== Mamdc4 (Apical endosomal glycoprotein), Mus musculus [A2AJA7] ==

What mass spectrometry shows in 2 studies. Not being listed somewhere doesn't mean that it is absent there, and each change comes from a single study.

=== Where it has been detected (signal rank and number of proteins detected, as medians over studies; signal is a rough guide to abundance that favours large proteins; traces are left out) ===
* mast cells: no. 3800 of 6600 (1 study)

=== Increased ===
* cultured primary mouse mast cells; IgE and IL-4 vs untreated: 1.6-fold (n=4)

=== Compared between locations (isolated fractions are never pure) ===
* Mus musculus; GFP-positive interneurons vs GFP-negative cells, both sham: 5.9-fold lower (n=6)